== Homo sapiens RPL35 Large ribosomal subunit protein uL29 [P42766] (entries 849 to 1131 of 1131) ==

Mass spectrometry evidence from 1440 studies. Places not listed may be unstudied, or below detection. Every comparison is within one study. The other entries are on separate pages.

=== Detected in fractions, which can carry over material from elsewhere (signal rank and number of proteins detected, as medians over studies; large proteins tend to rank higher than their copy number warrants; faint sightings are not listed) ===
• K562 cells, mitochondria soluble fraction; #180 of 2200 (1 study)
• HEK293 cells, polysome fractions 11-20; #180 of 2300 (1 study)
• RPE1 cells, DNA-protein cross-links; #180 of 2200 (1 study)
• vascular smooth muscle cells, extracellular vesicles; #250 of 3900 (1 study)
• endothelial cells, extracellular vesicles; #130 of 1100 (1 study)
• MCF7 cells, extracellular vesicles; #210 of 2600 (1 study)
• 16HBE14o- cells, microvesicles (Homo sapiens with Mycobacteroides abscessus); #270 of 4500 (1 study)
• RPE-1 cells, cell-derived extracellular matrix; #140 of 1200 (1 study)
• NCCIT cells, membranes; #250 of 3400 (1 study)
• MIA PaCa-2 cells, membranes; #200 of 2300 (1 study)
• NBL-S cells, plasma membrane; #300 of 4800 (1 study)
• substantia nigra, neuromelanin granules; #190 of 1800 (1 study)
• foreskin fibroblasts, nucleus; #310 of 4500 (1 study)
• HT-1197 cells, amyloid fraction; #180 of 1500 (1 study)
• PANC-1 cells, cell surface; #180 of 1400 (1 study)
• dermal fibroblasts, extracellular matrix; #180 of 1400 (1 study)
• HEK293 cells, polysome fractions 9-10; #260 of 2900 (1 study)
• KE-37 cells, centrosomes; #270 of 3000 (1 study)
• K562 cells, extracellular vesicles; #170 of 1200 (1 study)
• UM-UC-3 cells, extracellular matrix; #130 of 650 (1 study)
• HCT116 cells, nucleoli; #150 of 970 (1 study)
• NB-EBC1 cells, plasma membrane; #360 of 5000 (1 study)
• A549 cells, nucleus; #200 of 1500 (1 study)
• neuroblastoma tumoroids, culture medium; #180 of 1200 (1 study)
• kidney organoids, cellular fraction; #330 of 4100 (1 study)
• A549 cells, late endosomes (Homo sapiens with Influenza A virus); #440 of 7200 (1 study)
• lung, insoluble fraction; #190 of 1400 (1 study)
• THP-1 macrophages, lipid droplets; #220 of 1600 (1 study)
• U2OS cells, nucleus; #260 of 2300 (2 studies, 240 to 290)
• cingulate gyrus, sarkosyl-insoluble fraction; #180 of 1100 (1 study)
• HEK293T cells, mitochondria; #300 of 2800 (3 studies, 200 to 680)
• SK-N-BE(2)-C cells, plasma membrane; #400 of 4900 (1 study)
• monocyte-derived macrophages, cell surface; #180 of 890 (1 study)
• SK-N-AS cells, plasma membrane; #400 of 4400 (1 study)
• HEK293F cells, nucleus; #440 of 5100 (1 study)
• engineered vascular tissue, soluble extract; #560 of 8100 (1 study)
• C91/PL cells, virions (Homo sapiens with Human T-lymphotropic virus 1); #280 of 2100 (1 study)
• RT4 cells, amyloid fraction; #220 of 1300 (1 study)
• frontal cortex, sarkosyl-insoluble fraction; #290 of 2100 (1 study)
• HCT116 cells, membranes; #350 of 3100 (2 studies, 320 to 390)
• liver, microsomes; #410 of 3800 (1 study)
• MCF7 cells, nucleus; #230 of 980 (1 study)
• U937 cells, culture medium; #330 of 2100 (1 study)
• stomach, ultrafiltrate below 10 kDa; #300 of 1700 (1 study)
• SH-SY5Y cells, extracellular neuromelanin-like granules; #320 of 1900 (1 study)
• angular gyrus, sarkosyl-insoluble fraction; #670 of 7500 (1 study)
• Huh7 cells, cytoplasm; #590 of 5700 (1 study)
• HD-MB03 cells, nucleus; #360 of 2200 (1 study)
• SK-BR-3 cells, membranes; #380 of 2500 (1 study)
• fetal cortex cerebroids, soluble ECM fraction; #420 of 2800 (1 study)
• neuroblastoma xenograft, plasma membrane; #510 of 4300 (1 study)
• trophectoderm stem cells, cell surface; #250 of 1000 (1 study)
• brain microvascular endothelial cells, extracellular vesicles (Homo sapiens with Escherichia coli); #280 of 1200 (1 study)
• SU-DHL-5 cells, chromatin; #470 of 3400 (1 study)
• U2OS cells, chromatin; #530 of 4400 (2 studies, 230 to 830)
• myoblasts, membranes; #460 of 3000 (1 study)
• HEK293 cells, mitochondria; #550 of 4200 (5 studies, 150 to 910)
• KG-1a cells, SMA-resistant membranes; #440 of 2700 (1 study)
• HEK293 cells, cytosol; #510 of 3500 (1 study)
• PNT2 cells, membranes; #480 of 3000 (1 study)
• HEK293 cells, soluble fraction; #580 of 4200 (1 study)
• fetal cortex cerebroids, cellular CHAPS-soluble fraction; #460 of 2700 (1 study)
• virions (Human betaherpesvirus 5 with Homo sapiens); #390 of 1800 (1 study)
• LoVo cells, extracellular vesicles; #400 of 2000 (1 study)
• Jurkat cells, extracellular vesicles; #600 of 4100 (2 studies, 190 to 1000)
• HCT116 cells, nucleus; #520 of 3100 (2 studies, 400 to 640)
• MRC-5 cells, membranes; #510 of 2800 (1 study)
• HCT116 cells, cytoplasm; #560 of 3200 (1 study)
• RL95-2 cells, extracellular vesicles; #380 of 1400 (1 study)
• HEK293F cells, cytosol; #540 of 2900 (1 study)
• coronary artery endothelial cells, nucleus; #340 of 1200 (1 study)
• HEK293T cells, extracellular vesicles; #460 of 2100 (3 studies, 450 to 980)
• LAPC-4 cells, extracellular vesicles; #770 of 5600 (1 study)
• PC-3 cells, membranes; #700 of 4600 (1 study)
• breast fibroblasts, extracellular vesicles; #450 of 1900 (1 study)
• liver, low-speed pellet; #640 of 3600 (1 study)
• PC-3 cells, extracellular vesicles; #650 of 3600 (1 study)
• MDA-MB-231 cells, extracellular vesicles; #480 of 1900 (2 studies, 390 to 570)
• KBM-7 cells, chromatin; #630 of 3200 (1 study)
• Jurkat cells, nucleus; #480 of 1900 (1 study)
• Huh7 cells, nucleus; #730 of 4200 (1 study)
• cerebral cortex, microvessels; #870 of 6100 (1 study)
• K562 cells, mitochondria; #660 of 3100 (1 study)
• iPSC-derived astrocytes, extracellular vesicles (Homo sapiens with JC polyomavirus); #720 of 3600 (1 study)
• brain microvascular endothelial cells, extracellular vesicles; #570 of 2200 (2 studies, 340 to 800)
• MCF10A cells, extracellular vesicles; #560 of 2100 (1 study)
• HIPEC cells, extracellular vesicles; #600 of 2200 (1 study)
• HIPEC cells, extracellular vesicles (Homo sapiens with Human betaherpesvirus 5); #600 of 2300 (1 study)
• HCT116 cells, extracellular vesicles; #550 of 1800 (1 study)
• RPE1 cells, chromatin; #870 of 4600 (1 study)
• HT-29 cells, extracellular vesicles; #630 of 2300 (1 study)
• HEK293T cells, lysosomes; #680 of 2700 (1 study)
• angular gyrus, Sarkosyl-soluble fraction; #830 of 4000 (1 study)
• colorectal cancer organoids, culture medium; #800 of 3700 (1 study)
• MOLM-14 cells, extracellular vesicles; #700 of 2800 (1 study)
• iPSC-derived cortical neurons, insoluble fraction; #770 of 3200 (1 study)
• AMO-1 cells, cell surface; #690 of 2600 (1 study)
• iPSC-derived motor neurons, synaptosomes; #790 of 3300 (1 study)
• HCT116 cells, mitochondria; #720 of 2700 (1 study)
• L363 cells, cell surface; #760 of 3000 (1 study)
• colorectal cancer cell lines, culture medium; #900 of 4100 (1 study)
• pancreatic cancer cell lines, culture medium; #920 of 4100 (1 study)
• HAP1 cells, nucleus; #710 of 2400 (1 study)
• KM12L4a cells, culture medium; #760 of 2700 (1 study)
• LNCaP cells, extracellular vesicles; #950 of 3800 (1 study)
• HAP1 cells, mitochondria; #810 of 2700 (1 study)
• lung cancer cell lines, culture medium; #1000 of 4100 (1 study)
• SHEP21N cells, membranes; #950 of 3200 (1 study)
• iPSC-derived astrocytes, extracellular vesicles; #1000 of 3600 (1 study)
• fibroblasts, organelles; #1400 of 6700 (1 study)
• fibroblasts, organelles (Homo sapiens with Murine respirovirus); #1500 of 6700 (1 study)
• cancer-associated fibroblasts, culture medium; #1200 of 4100 (1 study)
• SW480 cells, culture medium; #1400 of 5100 (1 study)
• retina, RIPA buffer extract; #1300 of 4600 (1 study)
• metastatic melanoma tissue, extracellular vesicles; #1600 of 6000 (1 study)
• K562 cells, NP-40-soluble fraction; #1600 of 5400 (1 study)

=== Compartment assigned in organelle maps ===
• ribosome; Flp-In 293 cells, U2OS cells, SGBS adipocytes, THP-1 cells, iNeurons, CFBE41o- cells

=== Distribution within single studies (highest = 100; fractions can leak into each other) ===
• thyroid cancer cells 100, pleura cancer cell lines 91, kidney cancer cell lines 81, biliary tract cancer cell lines 78, down to autonomic ganglia cancer cell lines 29
• PL-21 cells 100, SIG-M5 cells 94, Mono-Mac-6 cells 92, U-937 cells 91, down to NB4 cells 31
• SK-BR-3 cells membranes 100, PNT2 cells membranes 87, Caco-2 cells membranes 37
• PLC/PRF/5 cells 100, HuH-6 cells 96, HepG2 cells 89, HLF cells 86, down to SNU-387 cells 46
• AsPC-1 cells 100, Panc 10.05 cells 85, SW1990 cells 74, MIA PaCa-2 cells 55, down to PANC-1 cells 51
• PLC/PRF/5 cells 100, Huh-6 cells 96, HepG2 cells 88, HLF cells 85, down to SNU-387 cells 45
• pancreatic stellate cells 100, PANC-1 cells 10, PANC-1 and stellate cell co-culture 9
• pancreatic stellate cells 100, PANC-1 and stellate cell co-culture 20, PANC-1 cells 19
• bone marrow reticulocytes 100
• fractions of HEK293T cells: microsomes 100, REEP5-positive ER membrane vesicles 20, whole 11
• fractions of HEK293T cells: microsomes 100, SEC61b-positive ER membrane vesicles 23, whole 15
• fractions of MDA-MB-231 cells: blebbisomes 100, large extracellular vesicles 59, motile vesicles 55, small extracellular vesicles 39

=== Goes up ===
• PeS-9 (4 µM, 48 h) vs DMSO vehicle [human 22Rv1 prostate cancer cells]: quantified only in PeS-9 48 h (n=3)
• vemurafenib (24 h) vs untreated [human A375 melanoma cells]: 1.9-fold (n=3)
• CR-1-31-B (10 nM, 36 h) vs DMSO [human A375 melanoma cells]: 1.7-fold (n=4)
• interferon-gamma vs untreated [immortalized fetal human astrocytes (SV40)]: 2.5-fold (n=3)
• EBV infection (4 days) vs uninfected [primary B cells isolated from human peripheral blood and cultured]: 1.5-fold (n=3)
• EBV infection (7 days) vs uninfected [primary B cells isolated from human peripheral blood and cultured]: 1.4-fold (n=3)
• EBV infection (14 days) vs uninfected [primary B cells isolated from human peripheral blood and cultured]: 1.4-fold (n=3)
• adipogenic differentiation (14 days) vs undifferentiated [human bone marrow-derived mesenchymal stromal cells expanded in culture]: 3.1-fold (n=5)
• triple-negative breast tumor vs matched adjacent non-tumor tissue [surgically resected breast tissue from patients with triple-negative breast cancer]: 1.8-fold (n=9)
• 14 days of differentiation (PBS) vs undifferentiated [human neural stem cells differentiated in culture for 14 days vs human neural stem cells in culture]: 1.5-fold (n=3)
• naive (passage 12 of conversion) vs primed hESCs [acid-extracted nuclear proteins from human H9 embryonic stem cells]: 2.6-fold (n=4)
• passage 9 of conversion vs primed hESCs [acid-extracted nuclear proteins from human H9 embryonic stem cells]: 2.5-fold (n=4)
• TGFB1 (10 ng/mL, 48 h) vs untreated [human HCCLM3 hepatocellular carcinoma cells]: 2.4-fold (n=3)
• MG132 vs DMSO in cysteine-free medium [human HEK293T cells]: 2.4-fold (n=4)
• MLN4924 vs DMSO in cysteine-free medium [human HEK293T cells]: 1.8-fold (n=4)
• HNF4A DNA-binding domain deletion vs wild type, at day 16 [immature hepatocytes (day 16 of differentiation) derived from human embryonic stem cells]: 2-fold (n=4)
• 50 µM mitragynine (24 h) vs DMSO vehicle [human HT-29 colorectal adenocarcinoma cells]: 1.8-fold (n=5)
• diabetic kidney disease vs non-diseased kidney [formalin-fixed paraffin-embedded kidney explant tissue from humans]: 1.6-fold (n=5)
• severe alcohol-related hepatitis vs healthy liver [RIPA-insoluble protein fraction of human liver tissue]: 2.6-fold (n=11)
• CL1-5 cell line vs CL1-0 cell line [membrane proteins from human lung adenocarcinoma cell lines]: 1.9-fold (n=3)
• formalin-fixed paraffin-embedded vs fresh frozen preservation [WHO grade I meningioma tumour tissue from patients]: 2.6-fold (n=8)
• COX4I1 sgRNA vs control sgRNA [mitochondria isolated from human MOLM-13 Cas9-expressing leukemia cells]: 1.4-fold (n=3)
• IGF1 supplementation vs none, day 3 of differentiation [primary human myotubes differentiated in culture from skeletal muscle myoblasts in serum-free medium]: 1.8-fold (n=4)
• IGF1 supplementation vs none, day 5 of differentiation [primary human myotubes differentiated in culture from skeletal muscle myoblasts in serum-free medium]: 1.6-fold (n=4)
• IGF1 supplementation vs none, day 7 of differentiation [primary human myotubes differentiated in culture from skeletal muscle myoblasts in serum-free medium]: 1.7-fold (n=4)
• IGF1 supplementation vs none, day 8 of differentiation [primary human myotubes differentiated in culture from skeletal muscle myoblasts in serum-free medium]: 1.9-fold (n=4); this study has 2 more such comparisons
• sotorasib (5 days) vs DMSO [human pancreatic ductal adenocarcinoma cells]: 1.6-fold (n=3)
• 48 h after enzymatic dissociation vs undissociated monolayer [human induced pluripotent stem cell-derived retinal pigment epithelium monolayers]: 1.5-fold (n=3)
• FT671 vs DMSO, undifferentiated [human SH-SY5Y neuroblastoma cells]: 1.6-fold (n=3)
• psoriatic lesional skin vs healthy skin [skin biopsies of human volunteers and psoriasis patients]: 1.7-fold (n=5)

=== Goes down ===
• osteogenic induction for 14 days vs growth medium (day 0), control shRNA cells [human ASC/TERT1 adipose-derived mesenchymal stem cells carrying a control shRNA vector]: 1.7-fold (n=3)
• prototypic OROV BeAn infection vs mock [brain organoids derived from human induced pluripotent stem cells]: 2.4-fold (n=3)
• TWS119 (7 µmol/L) vs DMSO [chronically stimulated human primary CD8+ T cells expanded in culture]: 4.9-fold (n=3)
• day 43 vs day 0 of differentiation [human cerebral organoids derived from stem cells]: 2.1-fold (n=4)
• day 70 vs day 0 of differentiation [human cerebral organoids derived from stem cells]: 2.6-fold (n=4)
• day 120 vs day 0 of differentiation [human cerebral organoids derived from stem cells]: 2.6-fold (n=4)
• colorectal adenocarcinoma vs matched benign colonic mucosa [colorectal adenocarcinoma tissue of colorectal cancer patients vs colonic mucosa of colorectal cancer patients]: 4.1-fold (n=15)
• cortical organoids (IDMA medium) vs undifferentiated iPSCs [10-week cortical organoids differentiated from human induced pluripotent stem cells vs human induced pluripotent stem cells (UCLiOO017-A-1 line)]: 1.7-fold (n=3)
• cortical organoids (BrainPhys medium) vs undifferentiated iPSCs [10-week cortical organoids differentiated from human induced pluripotent stem cells vs human induced pluripotent stem cells (UCLiOO017-A-1 line)]: 2.8-fold (n=3)
• FBL knockdown vs scrambled control, 96 h [cultured human cells]: 1.7-fold (n=3)
• STM METTL3 inhibitor vs DMSO [cultured human cells]: 1.4-fold (n=4)
• 30 days of differentiation vs undifferentiated stem cells [human neocortex-derived neuroepithelial stem cell cultures]: 2.5-fold (n=3)
• 60 days of differentiation vs undifferentiated stem cells [human neocortex-derived neuroepithelial stem cell cultures]: 3-fold (n=3)
• 90 days of differentiation vs undifferentiated stem cells [human neocortex-derived neuroepithelial stem cell cultures]: 3.1-fold (n=3)
• 120 days of differentiation vs undifferentiated stem cells [human neocortex-derived neuroepithelial stem cell cultures]: 1.7-fold (n=2)
• embryoid body differentiation vs undifferentiated stem cells [embryoid bodies differentiated from human H9 embryonic stem cells vs human H9 embryonic stem cells]: 1.4-fold (n=3)
• embryoid body differentiation vs undifferentiated stem cells [embryoid bodies differentiated from human HS980 embryonic stem cells vs human HS980 embryonic stem cells]: 1.3-fold (n=3)
• neoplastic parenchyma vs histologically healthy acinar parenchyma [microdissected parenchymal regions of pancreas from pancreatic ductal adenocarcinoma patients]: 2.4-fold (n=9)
• 10 uM niclosamide vs DMSO [human foreskin fibroblasts (HFF)]: 3.1-fold (n=3, technical repeats)
• UVA irradiation (24 h) vs unirradiated [human HaCaT keratinocyte cell line]: 1.6-fold (n=5)
• heat shock vs control [crude chromatin fraction of human HEK293 cells]: 1.8-fold (n=3)
• OX40L overexpression vs wild type [human HEK293T cells]: 2-fold (n=4)
• chronic heat stress 39 °C for 4 days vs 37 °C, wild type [human HEK293T cells]: 1.6-fold (n=3)
• chronic heat stress 39 °C for 4 days vs 37 °C, Hsp90α knockout [human HEK293T cells]: 1.8-fold (n=3)
• 14 days on 2D polystyrene vs day 0 [CD34-positive hematopoietic stem cells from mobilized peripheral blood of healthy donors, expanded in vitro]: 2-fold (n=4)
• 14 days on 3D PDMS scaffolds vs day 0 [CD34-positive hematopoietic stem cells from mobilized peripheral blood of healthy donors, expanded in vitro]: 2.2-fold (n=4)
• day 12 of hepatogenic differentiation vs day 0 undifferentiated [human induced pluripotent stem cells undergoing hepatogenic differentiation]: 2-fold (n=4)
• day 12 of HC3X differentiation vs day 0 undifferentiated [human induced pluripotent stem cells undergoing hepatogenic differentiation]: 2.2-fold (n=4)
• day 20 of HC3X differentiation vs day 0 undifferentiated [human induced pluripotent stem cells undergoing hepatogenic differentiation]: 2.4-fold (n=4)
• Torin2 (24 h) vs DMSO [human HMC3 microglial cells]: 1.9-fold (n=3)
• LYN knockout vs wild type [secreted proteins in serum-free conditioned medium of human HS-5 bone marrow stromal cells]: quantified only in LYN WT (n=3)
• SARS-CoV infection (24 h) vs mock [human Huh7 hepatoma cells]: 1.6-fold (n=3)
• SARS-CoV infection (48 h) vs mock [human Huh7 hepatoma cells]: 1.6-fold (n=3)
• poliovirus (4 h) vs mock [polysomes isolated from human Huh7 cells]: 2.8-fold (n=3)
• day 7 vs day 0 of differentiation [human imBMEP-A immortalized bone marrow erythroid progenitor cells]: 2.4-fold (n=8)
• induced hepatocytes vs iPSCs, both control [induced hepatocytes differentiated from human iPSCs in culture vs human induced pluripotent stem cells]: 2.1-fold (n=5)
• Ngn2-induced neurons (18 days) vs hiPSCs [human hiPSC-derived Ngn2-induced neurons vs human hiPSCs]: 1.6-fold (n=2)
• day 1 vs day 0 of neuronal differentiation [H9 human embryonic stem cells differentiating into induced neurons by NGN2 induction]: 1.4-fold (n=2)
• day 2 vs day 0 of neuronal differentiation [H9 human embryonic stem cells differentiating into induced neurons by NGN2 induction]: 1.8-fold (n=2)
• day 4 vs day 0 of neuronal differentiation [H9 human embryonic stem cells differentiating into induced neurons by NGN2 induction]: 2.1-fold (n=2)
• day 6 vs day 0 of neuronal differentiation [H9 human embryonic stem cells differentiating into induced neurons by NGN2 induction]: 2.2-fold (n=2); this study has 4 more such comparisons
• 9 days of differentiation vs undifferentiated iPSCs [human iPSC-derived NGN2-induced glial-free excitatory neurons (igNeurons) differentiated from iPSCs]: 2.7-fold (n=3)
• day 15 vs day 9 of differentiation [human iPSC-derived NGN2-induced glial-free excitatory neurons (igNeurons) differentiated from iPSCs]: 1.6-fold (n=3)
• day 40 neurons vs undifferentiated iPSCs [human iPSC-derived NGN2-induced glial-free excitatory neurons (igNeurons) differentiated from iPSCs]: 7-fold (n=3)
• day 7 of neuronal induction vs undifferentiated iPSCs [human iPSC-derived cells carrying doxycycline-inducible NGN2, cultured feeder-free]: 1.8-fold (n=3)
• day 14 of neuronal induction vs undifferentiated iPSCs [human iPSC-derived cells carrying doxycycline-inducible NGN2, cultured feeder-free]: 1.6-fold (n=3)
• day 60 vs day 5 of maturation, cTnC D65A mutant [human iPSC-derived cardiomyocytes]: 4.6-fold (n=3)
• day 17 of differentiation vs day 0 [human induced pluripotent stem cells differentiated into keratinocytes in culture]: 1.7-fold (n=5)
• day 3 of neuronal differentiation vs undifferentiated iPSCs [human KOLF2.1J iPSCs differentiated into neurons in culture]: 2-fold (n=5)
• day 7 of neuronal differentiation vs undifferentiated iPSCs [human KOLF2.1J iPSCs differentiated into neurons in culture]: 2.1-fold (n=5)
• day 10 of neuronal differentiation vs undifferentiated iPSCs [human KOLF2.1J iPSCs differentiated into neurons in culture]: 2-fold (n=5)
• day 14 of neuronal differentiation vs undifferentiated iPSCs [human KOLF2.1J iPSCs differentiated into neurons in culture]: 2-fold (n=5); this study has 2 more such comparisons
• day 5 vs day 0 of doxycycline-induced NGN3 differentiation [human NGN3-inducible iPSC-derived neurons (NGN3m line) differentiated in culture]: 1.7-fold (n=3)
• day 7 of differentiation vs day 0 iPSCs [human Ff-I01 iPSCs differentiated into hepatocyte-like cells in 2D culture]: 2.6-fold (n=3)
• day 9 of differentiation vs day 0 iPSCs [human Ff-I01 iPSCs differentiated into hepatocyte-like cells in 2D culture]: 1.9-fold (n=3)
• day 11 of differentiation vs day 0 iPSCs [human Ff-I01 iPSCs differentiated into hepatocyte-like cells in 2D culture]: 1.3-fold (n=3)
• day 13 of differentiation vs day 0 iPSCs [human Ff-I01 iPSCs differentiated into hepatocyte-like cells in 2D culture]: 1.7-fold (n=3)
• day 17 of differentiation vs day 0 iPSCs [human Ff-I01 iPSCs differentiated into hepatocyte-like cells in 2D culture]: 1.5-fold (n=2)
• differentiation day 1 (24 h) vs proliferating myoblasts (day -1) [immortalized human KM155C25 skeletal muscle satellite cells]: 1.5-fold (n=3)
• differentiation day 2 (48 h) vs proliferating myoblasts (day -1) [immortalized human KM155C25 skeletal muscle satellite cells]: 1.4-fold (n=3)
• differentiation day 3 (72 h) vs proliferating myoblasts (day -1) [immortalized human KM155C25 skeletal muscle satellite cells]: 2.4-fold (n=3)
• differentiation day 4 (96 h) vs proliferating myoblasts (day -1) [immortalized human KM155C25 skeletal muscle satellite cells]: 3.1-fold (n=3)
• lymphocyte-rich hepatocellular carcinoma vs adjacent normal tissue [formalin-fixed paraffin-embedded liver tissue from patients with hepatocellular carcinoma]: 2-fold (n=13)
• day 15 of differentiation vs day 0, wild type [human LUHMES cells differentiated towards neurons in culture]: 1.8-fold (n=3)
• palbociclib (7 days) vs DMSO, in serum-containing medium [human MDA-MB-231 breast cancer cells]: 1.5-fold (n=2)
• palbociclib (7 days) vs DMSO, serum-free medium for the last 24 h [human MDA-MB-231 breast cancer cells]: 1.3-fold (n=3)
• palbociclib (7 days) vs DMSO [serum-free culture medium of human MDA-MB-231 breast cancer cells]: 1.7-fold (n=3)
• actinomycin D (18 h) vs untreated [human MDA-MB-231 breast cancer cells]: 1.5-fold (n=5)
• doxycycline-induced CTTN knockdown vs uninduced [Mel-167 circulating melanoma tumor cell line with doxycycline-inducible CTTN shRNA]: 1.5-fold (n=3)
• 100 nM crenolanib vs DMSO control [extracellular vesicles secreted by human MOLM-14 acute myeloid leukemia cells]: 1.3-fold (n=3)
• 10 nM crenolanib plus 50 nM HPI-1 vs DMSO control [extracellular vesicles secreted by human MOLM-14 acute myeloid leukemia cells]: 1.3-fold (n=3)
• differentiation time point 10 vs time point 1 [human iPSC-derived patterned motor neurons]: 2.6-fold (n=2)
• day 21 neural stem cells vs day 0 iPSCs [3D neural stem cell spheroids derived from human SBAD2 iPSCs by neural induction vs human SBAD2 induced pluripotent stem cells]: 3.7-fold (n=5)
• pancreatic ductal adenocarcinoma vs normal [formalin-fixed paraffin-embedded pancreas tissue from people]: 3-fold (n=9)
• 5 uM brequinar (24 h) vs DMSO [human PaTu-8988T pancreatic cancer cells]: 1.4-fold (n=3)
• PC3 prostate cancer cells vs benign RWPE-1 cells, both in MEM [human PC3 prostate cancer cells vs human RWPE-1 benign prostate epithelial cells]: 2-fold (n=3)
• fragile X syndrome vs control [neurons differentiated from human pluripotent stem cells]: quantified only in Control (n=4)
• palbociclib 6 days vs 2 days [human RPE1 cells arrested in G1 with palbociclib]: 1.3-fold (n=3)
• retinoic acid in 10% FBS for 6 days vs undifferentiated [human SH-SY5Y neuroblastoma cells]: 1.7-fold (n=3)
• retinoic acid then retinoic acid plus TPA in 10% FBS for 6 days vs undifferentiated [human SH-SY5Y neuroblastoma cells]: 2.6-fold (n=3)
• retinoic acid in 3% FBS for 6 days vs undifferentiated [human SH-SY5Y neuroblastoma cells]: 2.1-fold (n=3)
• retinoic acid then retinoic acid plus TPA in 3% FBS for 6 days vs undifferentiated [human SH-SY5Y neuroblastoma cells]: 2.2-fold (n=3)
• 500 nM decitabine vs untreated [human SKOV3-IP1 ovarian cancer cells]: 1.6-fold (n=3)
• periprosthetic joint infection vs non-infectious arthroplasty failure [sonicate fluid from arthroplasty components removed at revision surgery from people]: 1.9-fold (n=24)
• oxaliplatin vs untreated, both with scramble siRNA [human SW620 colorectal cancer cells]: 7.4-fold (n=3)
• oxaliplatin vs untreated, both with OGT knockdown [human SW620 colorectal cancer cells]: 5.1-fold (n=3)
• PMA-differentiated M0 macrophages vs undifferentiated THP-1 monocytes [PMA-differentiated human THP-1 macrophages vs human THP-1 cells]: 1.7-fold (n=3)
• DON plus prostratin vs untreated [human U1 promonocytic cells latently infected with HIV-1]: 1.3-fold (n=3)
• 10 µM L41 (72 h) vs untreated [human U251 glioblastoma cells]: 1.6-fold (n=3)
• TNF plus Smac mimetic plus IDN-6556 (3 h) vs untreated [culture supernatant of human U937 cells]: 3.1-fold (n=4)
• IDN-6556 added to TNF plus Smac mimetic (3 h) [culture supernatant of human U937 cells]: 2.5-fold (n=4)
• TNF plus Smac mimetic plus IDN-6556 (7 h) vs untreated [culture supernatant of human U937 cells]: 4.2-fold (n=4)
• IDN-6556 added to TNF plus Smac mimetic (7 h) [culture supernatant of human U937 cells]: 3.1-fold (n=4)
• DON vs untreated [human U937 promonocytic cells]: 1.4-fold (n=3)
• DON plus prostratin vs untreated [human U937 promonocytic cells]: 1.4-fold (n=3)
• reconditioning with whole blood vs decellularized [tissue-engineered human veins]: 1.3-fold (n=15)
• miR-141 overexpression vs scrambled control [human WPMY-1 prostate stromal cells]: 5.1-fold (n=3)

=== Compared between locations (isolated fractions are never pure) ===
• late vs early endosomes, infected without amphotericin B [Homo sapiens A549 cells]: 1.8-fold lower (n=3)
• nucleus vs cytosol, resting cells [Homo sapiens CD4+ T cells]: 1.8-fold lower (n=3)
• membrane/organelle fraction vs cytosol, resting cells [Homo sapiens CD4+ T cells]: 1.9-fold lower (n=3)
• nucleus vs cytoplasm in mock-infected cells [Homo sapiens cultured cells]: 1.5-fold higher (n=4)
• exomeres vs extracellular vesicle pellet, 3D culture [conditioned medium of human DiFi colorectal cancer cells]: quantified only in EV pellet 3D (n=3)
• supermeres vs extracellular vesicle pellet, 3D culture [conditioned medium of human DiFi colorectal cancer cells]: quantified only in EV pellet 3D (n=3)
• FOXJ1-positive vs FOXJ1-negative epithelium [laser-microdissected epithelial cells from human fallopian tube lesions and high-grade serous carcinoma]: 1.5-fold lower (n=25)
• fibroblastic foci vs IPF alveoli [laser-capture microdissected formalin-fixed lung tissue from humans]: 2.1-fold higher (n=12)
• fibroblasts vs iPSCs [Homo sapiens]: 1.5-fold lower (n=3)
• foreskin fibroblasts vs H9 embryonic stem cells [Homo sapiens]: 1.3-fold lower (n=3)
• plasma membrane vs crude membrane in hCMEC/D3 cells [Homo sapiens hCMEC/D3 cells]: 1.5-fold lower (n=3)
• nuclear fraction vs cytoplasmic fraction [Homo sapiens HEK293F cells]: 2-fold lower (n=4)
• microsomes vs cell lysate [human HEK293T cells expressing cleavable epitope-tagged REEP5]: 8.5-fold higher (n=3)
• microsomes vs cell lysate [human HEK293T cells expressing cleavable epitope-tagged SEC61b]: 6.6-fold higher (n=3)
• low-density vs normal-density neutrophils, both from G-CSF-treated donors [Homo sapiens]: 3.7-fold higher (n=6)
• nucleus vs whole cell input [human neural stem cells]: 1.7-fold lower (n=4)
• nucleus vs cytosol [human neural stem cells]: 2-fold lower (n=4)
• islets vs exocrine tissue, non-pregnant [Homo sapiens]: 2.7-fold lower (n=6)
• RKO cells vs iPSCs [Homo sapiens]: 1.5-fold lower (n=3)
• SCC-25 cells vs HSC-6 cells [Homo sapiens]: 1.9-fold higher (n=3)
• small extracellular vesicles vs cell lysate [human SW480 colorectal cancer cells]: 4.3-fold lower (n=3)
• large extracellular vesicles vs cell lysate [human SW480 colorectal cancer cells]: 4.9-fold lower (n=3)
• small extracellular vesicles vs cell lysate [human SW620 colorectal cancer cells]: 50-fold lower (n=3)
• large extracellular vesicles vs cell lysate [human SW620 colorectal cancer cells]: 15-fold lower (n=3)

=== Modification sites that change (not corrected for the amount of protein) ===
• K35 ubiquitination (GlyGly-Lys) (P42766): SARS-CoV-2 infection (24 h) vs mock [human A549-ACE2 cells]: 2.1-fold lower (n=4)
• K43 ubiquitination (GlyGly-Lys) (P42766): SARS-CoV-2 infection (24 h) vs mock [human A549-ACE2 cells]: 2.5-fold lower (n=4)
• K43 acetylation (P42766): MS-275 (3 µM, 6 h) vs untreated [human HAP1 cells]: 1.3-fold lower (n=3)